**Small molecules identified in an algal extract by LC-MS/MS**

An extract of algal material was analysed by liquid chromatography with tandem mass spectrometry in positive mode, as part of an interlaboratory study of marine dissolved organic matter and algal extracts. Compounds were named by matching their fragmentation spectra against reference spectral libraries. This kind of matching recovers only a small part of what an extract contains.

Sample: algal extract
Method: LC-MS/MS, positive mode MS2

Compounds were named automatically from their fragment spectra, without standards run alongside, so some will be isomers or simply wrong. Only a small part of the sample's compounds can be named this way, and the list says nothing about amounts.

Dihydroactinidiolide
Glu-Tyr
Glycerophosphocholine
Loliolide

Loliolide and dihydroactinidiolide are both breakdown products of carotenoids and are often found in algae and other photosynthetic organisms, so they fit the source material. Glycerophosphocholine is a common breakdown product of phosphatidylcholine membrane lipids. Each name is a library match, not a confirmation against a standard.